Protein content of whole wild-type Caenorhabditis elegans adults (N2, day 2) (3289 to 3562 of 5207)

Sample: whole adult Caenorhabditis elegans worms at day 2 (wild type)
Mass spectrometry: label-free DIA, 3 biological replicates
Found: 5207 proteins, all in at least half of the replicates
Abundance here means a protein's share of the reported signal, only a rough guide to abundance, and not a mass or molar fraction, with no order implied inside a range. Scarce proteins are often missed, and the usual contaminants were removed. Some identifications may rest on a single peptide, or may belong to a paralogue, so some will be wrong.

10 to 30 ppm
aakb-2, Association with the SNF1 complex (ASC) domain-containing protein
adr-2, Double-stranded RNA-specific adenosine deaminase adr-2
aho-3, Alpha/beta hydrolase domain-containing protein aho-3
algn-11, GDP-Man:Man(3)GlcNAc(2)-PP-Dol alpha-1,2-mannosyltransferase
apc-1
atg-7, Ubiquitin-like modifier-activating enzyme ATG7
atp-6, ATP synthase subunit a
B0252.5, Uncharacterized protein B0252.5
B0361.3, Uncharacterized protein B0361.3
B0393.3, F-box domain-containing protein
B0564.2, Fe2OG dioxygenase domain-containing protein
bet-1, Bromodomain-containing protein bet-1
C01G10.9, Methylthioribose-1-phosphate isomerase
C07H6.2, E3 ubiquitin-protein ligase PPP1R11
C13B4.1, DOMON domain-containing protein
C15H9.4, Transmembrane and coiled-coil domains protein 2
C17H12.2, Mab-21 domain-containing protein
C18A11.3, DUF4309 domain-containing protein
C25G4.2, Esterase C25G4.2
C25H3.17, PET117 cytochrome c oxidase chaperone
C27B7.2, Phospholipid scramblase
C30F12.5, AbLIM_anchor domain-containing protein
C32D5.10, Uncharacterized RING finger protein C32D5.10
C34D4.4, Uncharacterized Golgi apparatus membrane protein-like protein C34D4.4
C35D10.10, Thioredoxin-related transmembrane protein 2 homolog
C35D10.5, Ubiquinol-cytochrome c chaperone domain-containing protein
C36C5.12, UPF0376 protein C36C5.12
C39H7.4, MARVEL domain-containing protein
C44H4.4, Chorein N-terminal domain-containing protein
C46A5.6, Uncharacterized protein
C46F11.4, RNA helicase
C47D12.5, CUB domain-containing protein
C47E8.4, Protein FAM50 homolog
C47G2.3, Mitochondrial import inner membrane translocase subunit tim-22
C48B4.10, Uncharacterized protein C48B4.10
C52B9.4, GOST seven transmembrane domain-containing protein
C53D5.5, Gamma-glutamyltranspeptidase 1
cah-6, Carbonic anhydrase
ccr-4, poly(A)-specific ribonuclease
cdk-11.1/cdk-2/src-2/…, Cyclin-dependent kinase 11.1
cdr-3, CaDmium Responsive
ced-6, Cell death protein 6
CELE_D2023.6, ABC1 atypical kinase-like domain-containing protein
CELE_F09E5.11, Transmembrane protein 199
CELE_F12F6.1, BEN domain-containing protein
CELE_F20G2.3, CRAL-TRIO domain-containing protein
CELE_F23F1.5, Snurportin-1
CELE_F44D12.2, DUF7622 domain-containing protein
CELE_F44G4.3, Uncharacterized protein
CELE_F45H10.2, Cytochrome b-c1 complex subunit 8
CELE_F46B6.5, LisH domain-containing protein
CELE_F48C1.5, DET1- and DDB1-associated protein 1
CELE_F48E8.2, E2F-associated phosphoprotein
CELE_F52C12.6, non-specific serine/threonine protein kinase
CELE_F53F4.16, Uncharacterized protein
CELE_F53H1.4, PHD-type domain-containing protein
CELE_F57B10.8, Activator of basal transcription 1
CELE_F58B3.6, Interferon-related developmental regulator N-terminal domain-containing protein
CELE_F59A2.5, L antigen family member 3
CELE_H06A10.1, DM13 domain-containing protein
CELE_H11E01.3, Serine-rich adhesin for platelets
CELE_K07C5.3, PARP-type domain-containing protein
CELE_K09E4.3, Arginine-hydroxylase NDUFAF5, mitochondrial
CELE_K11H12.5, DUF4276 family protein
CELE_M01F1.4, Transmembrane protein 245
CELE_M03C11.3, PH domain-containing protein
CELE_R02F2.7, Myb-binding protein 1A-like protein
CELE_T01G1.2, Transmembrane protein
CELE_T04A8.8, Rad60/SUMO-like domain-containing protein
CELE_T05B9.1, Nuclear receptor domain-containing protein
CELE_T09B4.2, Torsin-1B
CELE_T16G1.7, CHK kinase-like domain-containing protein
CELE_T20F5.6, RING-type domain-containing protein
CELE_T20F5.7, RING-type domain-containing protein
CELE_T21B10.4, Uncharacterized protein
CELE_T21C9.6, Phosphoenolpyruvate synthase
CELE_T22H9.1, rRNA biogenesis protein RRP36
CELE_T23G11.11, Transmembrane protein
CELE_T23H2.3, Transcription termination factor 2
CELE_T27E9.2, Cytochrome b-c1 complex subunit 6
CELE_W02A11.1, tRNA (adenine(58)-N(1))-methyltransferase catalytic subunit TRMT61A
CELE_W04B5.3, Galectin
CELE_Y106G6H.6, TPR_REGION domain-containing protein
CELE_Y106G6H.8, Transmembrane protein 256 homolog
CELE_Y113G7C.1, Protein-tyrosine-phosphatase
CELE_Y32H12A.7, ABC1 atypical kinase-like domain-containing protein
CELE_Y38F2AR.3, Complex I assembly factor TIMMDC1, mitochondrial
CELE_Y41E3.1, Sulfatase domain-containing protein
CELE_Y48C3A.20, tRNA pseudouridine(55) synthase
CELE_Y48E1C.2, carnosine N-methyltransferase
CELE_Y54E2A.4, Activating signal cointegrator 1 complex subunit 3
CELE_Y54G2A.45, Fungal lipase-type domain-containing protein
CELE_Y55F3BR.1, ATP-dependent RNA helicase DDX1
CELE_Y57G11A.2, Vitelline membrane outer layer protein 1
CELE_Y62E10A.13, Phosphoserine phosphatase
CELE_Y71H2AM.6, DNA/pantothenate metabolism flavoprotein C-terminal domain-containing protein
CELE_Y73C8B.2, AB hydrolase-1 domain-containing protein
CELE_Y77E11A.7, Dynein heavy chain 1, axonemal
CELE_Y87G2A.13, Lysosomal cobalamin transporter
CELE_Y94H6A.7, Low molecular weight phosphotyrosine protein phosphatase
CELE_ZC328.3, VASt domain-containing protein
CELE_ZC449.5, Proteoglycan 4
CELE_ZC477.3, Coiled-coil domain-containing protein 51
CELE_ZK1248.11, E3 SUMO-protein ligase NSE2
CELE_ZK742.4, NADH:flavin oxidoreductase/NADH oxidase N-terminal domain-containing protein
cest-17, Carboxylic ester hydrolase
cest-4, Carboxylesterase type B domain-containing protein
cfim-1, Cleavage and polyadenylation specificity factor subunit 5
chat-1, CDC50 family protein chat-1
chk-1, Serine/threonine-protein kinase chk-1
chmp-7, Charged multivesicular body protein 7
cids-1, CID domain-containing protein 1
cir-1, CBF1-interacting co-repressor CIR N-terminal domain-containing protein
clec-65, C-type lectin domain-containing protein
clpp-1, ATP-dependent Clp protease proteolytic subunit 1, mitochondrial
cmtr-1, Cap-specific mRNA (nucleoside-2'-O-)-methyltransferase 1
cox-15, EOG090X04TT
cpg-1, Chondroitin proteoglycan 1
dct-6, Protein dct-6
ddo-1/ddo-2, D-aspartate oxidase 1
dhs-15, DeHydrogenases, Short chain
dlc-2, Probable dynein light chain 2, cytoplasmic
dnc-4, Dynactin subunit 4
dnj-22, J domain-containing protein
E02H1.5, Uncharacterized protein E02H1.5
egg-3, Protein tyrosine phosphatase-like protein egg-3
ego-1, RNA-directed RNA polymerase
elpc-2, Elongator complex protein 2
enpp-1, Ectonucleotide pyrophosphatase/phosphodiesterase C27A7.1
epg-6, Ectopic P granules protein 6
etc-1, E3 ubiquitin-protein ligase etc-1
exos-8, Ribosomal RNA-processing protein 43
exos-9, Exosome complex component RRP45
F13B12.1, IWS1-like protein
F21D5.5, Uncharacterized protein F21D5.5
F29A7.6, Protein F29A7.6
F37A4.2, Uncharacterized protein F37A4.2
fbxl-3, Putative RNA-binding protein EEED8.10
flap-1, Leucine-rich repeat flightless-interacting protein 2
gck-3, Germinal center kinase 3
gei-4, BZIP domain-containing protein
gfi-2, ANK_REP_REGION domain-containing protein
gpa-13, Guanine nucleotide-binding protein alpha-13 subunit
gpcp-2, Putative glycerophosphocholine phosphodiesterase GPCPD1 homolog 2
grd-13, GRounDhog (Hedgehog-like family)
grld-1, RRM domain-containing protein
gtf-2h4, General transcription factor IIH subunit 4
hbs-1, Tr-type G domain-containing protein
hex-2, beta-N-acetylhexosaminidase
hgrs-1, Hepatocyte growth factor-regulated tyrosine kinase substrate
hsf-1, Heat shock transcription factor hsf-1
hsp-16.1/hsp-16.2, Heat shock protein Hsp-16.1/Hsp-16.11
htp-3, HORMA domain-containing protein
hum-8, Myosin motor domain-containing protein
igdb-2/igdb-1, Ig-like and fibronectin type-III domain-containing protein 2
ints-5, Integrator complex subunit 5
inx-14, Innexin-14
K07C11.7, UPF0046 protein K07C11.7
K11H12.1, Putative bolA-like protein K11H12.1
kdp-1, KASH (Klarsicht/ANC-1/Syne Homology) Domain Protein
klp-12, Kinesin-like protein klp-12
klp-19/klp-20, Kinesin-like protein klp-19
kola-2, EGF-like domain-containing protein
lact-4, Beta-lactamase-related domain-containing protein
leo-1, RNA polymerase-associated protein LEO1
let-413, Protein Scribble homolog let-413
lgmn-1, legumain
lim-8, PDZ domain-containing protein
lim-9, Protein espinas
lin-10, Protein lin-10
lin-54, Protein lin-54
lmtr-2, Ragulator complex protein LAMTOR2 homolog
mdt-17, Mediator of RNA polymerase II transcription subunit 17
mec-5, MEC-5
mig-18, Abnormal cell migration protein 18
mina-1, Messenger RNA-binding inhibitor of apoptosis 1
mip-1, HTH OST-type domain-containing protein
mlcd-1, Malonyl-CoA decarboxylase, mitochondrial
mnat-1, CDK-activating kinase assembly factor MAT1
mob-4, MOB-like protein phocein
moc-1, MoaB/Mog domain-containing protein
mrck-1, Serine/threonine-protein kinase mrck-1
mre-11, Double-strand break repair protein mre-11
mter-4, Mitochondrial transcription termination factor family protein
ndx-2, Putative nudix hydrolase 2
nekl-3, Serine/threonine-protein kinase nekl-3
nemp-1, Nuclear envelope integral membrane protein
nepr-1, Nuclear envelope phosphatase-regulatory subunit 1 homolog
nkcc-1, Solute carrier family 12 member 1
npp-11, Nsp1_C domain-containing protein
nra-1, Nicotinic receptor-associated protein 1
nse-4, Non-structural maintenance of chromosomes element 4
nssp-41, MS Related Protein
nsun-5, 26S rRNA (cytosine-C(5))-methyltransferase nsun-5
ntl-11, CCR4-NOT transcription complex subunit 11
ntl-2, NOT2/NOT3/NOT5 C-terminal domain-containing protein
nuaf-3, NADH dehydrogenase [ubiquinone] 1 alpha subcomplex assembly factor 3
oma-2/oma-1/moe-3, CCCH-type zinc finger protein oma-2
ooc-5, Torsin-like protein
orc-3, ORC_WH_C domain-containing protein
oxy-4, Probable cytosolic Fe-S cluster assembly factor oxy-4
paqr-1, Progestin and adipoQ receptor-like protein 1
par-6, Partitioning defective protein 6
parn-2, Target of EGR1 protein 1
patr-1, Protein PAT1 homolog 1
pcf-11, Polyadenylation and cleavage factor homolog 11
pch-2, Putative pachytene checkpoint protein 2
pes-7, Calponin-homology (CH) domain-containing protein
pfd-4, Probable prefoldin subunit 4
pfut-1, GDP-fucose protein O-fucosyltransferase 1
pir-2, Probable tyrosine-protein phosphatase pir-2
pot-2, Protection of telomeres homolog 2
ppat-1, Amidophosphoribosyltransferase
ppfr-2, Protein Phosphatase Four Regulatory subunit
ppk-1, PIPK domain-containing protein
prx-11, Peroxisomal biogenesis factor 11
psf-3, DNA replication complex GINS protein PSF3
pssy-2, Phosphatidylserine synthase
ptpn-22, Protein-tyrosine-phosphatase
pxn-1, Peroxidasin homolog pxn-1
rab-33, Ras-related protein Rab-33
rad-50, DNA repair protein rad-50
rbm-12, RRM domain-containing protein
rbmx-2, RRM domain-containing protein
rhgf-3, DH domain-containing protein
rig-3, Neuronal immunoglobulin domain-containing protein rig-3
rtfo-1, RNA polymerase-associated protein RTF1 homolog
sec-12, WD_REPEATS_REGION domain-containing protein
sec-61.G, Protein transport protein Sec61 subunit gamma
sel-11, E3 ubiquitin-protein ligase hrd-1
slc-36.2, Amino acid transporter transmembrane domain-containing protein
smg-6, PIN domain-containing protein
snf-11, Transporter
snf-3, Sodium- and chloride-dependent betaine transporter
soc-2, Leucine-rich repeat protein soc-2
sqt-1, Cuticle collagen sqt-1
srdf-3, Polyprenal reductase
ssl-1, Helicase ssl-1
stam-1, Signal transducing adapter molecule 1
such-1, Suppressor of spindle checkpoint defect 1
sup-17, Disintegrin and metalloproteinase domain-containing protein 10 homolog
swan-1, WD_REPEATS_REGION domain-containing protein
symk-1, DUF3453 domain-containing protein
T01G9.2, PHAF1 protein T01G9.2
T05H10.4, Uncharacterized protein T05H10.4
tac-1, Transforming acid coiled-coil-containing protein 1
tag-124, Probable tRNA pseudouridine synthase tag-124
tag-250, Putative protein tag-250
tag-296, Glycolipid transfer protein domain-containing protein
tag-307, ApaG domain-containing protein
tbca-1, Tubulin-specific chaperone A
tep-1, TEP1-F
tes-1, TEStin (Human testis-derived transcript) homolog
tfg-1, Protein tfg-1
tgs-1, Trimethylguanosine synthase
tgt-2, Queuine tRNA-ribosyltransferase accessory subunit 2
thoc-1, Death domain-containing protein
thoc-2, THO complex subunit 2
tmem-24, C2 domain-containing protein
tre-3, Trehalase
trmt-10a, tRNA (guanine(9)-N(1))-methyltransferase
ttc-1, TPR_REGION domain-containing protein
unc-104, Kinesin-like protein unc-104
unc-16, JNK-interacting protein
unc-84, Nuclear migration and anchoring protein unc-84
unc-98, Zinc finger protein unc-98
urb-1, Nucleolar pre-ribosomal-associated protein 1 C-terminal domain-containing protein
uri-1, Unconventional prefoldin RPB5 interactor
vps-24, Charged multivesicular body protein 3
vps-45, Vacuolar protein sorting-associated protein 45
wrb-1, Guided entry of tail-anchored proteins factor 1
yars-2, Tyrosine--tRNA ligase
ZK669.3, GILT-like protein ZK669.3
zyg-8, Serine/threonine-protein kinase zyg-8